## Homo sapiens PPM1J, Protein phosphatase 1J

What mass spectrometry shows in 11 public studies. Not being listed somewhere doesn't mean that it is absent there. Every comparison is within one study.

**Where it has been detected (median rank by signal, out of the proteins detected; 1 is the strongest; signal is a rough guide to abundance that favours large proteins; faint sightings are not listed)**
* skeletal muscle | rank 2700 of 5100 (1 study)
* prefrontal cortex | rank 4200 of 8500 (1 study)
* prostate cancer organoids | rank 4400 of 7100 (1 study)

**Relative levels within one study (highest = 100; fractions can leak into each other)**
* HCC1419 cells 100, T47D cells 52, MCF7 cells 50, HCC1143 cells 45, down to HCC38 cells 38

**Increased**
* 10-week cortical organoids differentiated from human induced pluripotent stem cells vs human induced pluripotent stem cells (UCLiOO017-A-1 line); cortical organoids (IDMA medium) vs undifferentiated iPSCs: 1.7-fold (n=3)

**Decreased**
* human HEK293T cells; chronic heat stress 39 °C for 1 day vs 37 °C, wild type: 3-fold (n=3)
* human Ff-I01 iPSCs differentiated into hepatocyte-like cells in 2D culture; day 7 of differentiation vs day 0 iPSCs: 1.8-fold (n=3)
* human Ff-I01 iPSCs differentiated into hepatocyte-like cells in 2D culture; day 9 of differentiation vs day 0 iPSCs: 1.7-fold (n=3)
* human Ff-I01 iPSCs differentiated into hepatocyte-like cells in 2D culture; day 11 of differentiation vs day 0 iPSCs: 1.6-fold (n=3)
* human Ff-I01 iPSCs differentiated into hepatocyte-like cells in 2D culture; day 13 of differentiation vs day 0 iPSCs: 1.9-fold (n=3); this study has 2 more such comparisons

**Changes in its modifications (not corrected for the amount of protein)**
* S25 phosphorylation (Q5JR12): human pluripotent stem cells differentiating into cerebral organoids; 4 days vs 0 min of differentiation: 1.7-fold lower (n=4)
* S33 phosphorylation (Q5JR12): human pluripotent stem cells differentiating into cerebral organoids; 4 days vs 0 min of differentiation: 2-fold lower (n=4)
* S33 phosphorylation (Q5JR12): human pluripotent stem cells differentiating into cerebral organoids; 8 days vs 0 min of differentiation: 2.2-fold lower (n=4)
* S76 phosphorylation (Q5JR12): human HCT116 cells; Salmonella infection (30 min) vs uninfected: 1.7-fold lower (n=3)
* S76 phosphorylation (Q5JR12): human MCF7 breast cancer cells; tamoxifen-resistant (TAMR) vs parental, both serum-starved and unstimulated: 6.8-fold lower (n=3)
* S76 phosphorylation (Q5JR12): human PANC-1 pancreatic carcinoma cells; vvDD-IL2 vaccinia virus infection vs mock: 1.5-fold lower (n=4)
* S76 phosphorylation (Q5JR12): human pluripotent stem cells differentiating into cerebral organoids; 1 day vs 0 min of differentiation: 1.4-fold lower (n=4)
* S76 phosphorylation (Q5JR12): human pluripotent stem cells differentiating into cerebral organoids; 4 days vs 0 min of differentiation: 2.5-fold lower (n=4)
* S76 phosphorylation (Q5JR12): human pluripotent stem cells differentiating into cerebral organoids; 8 days vs 0 min of differentiation: 2.4-fold lower (n=4)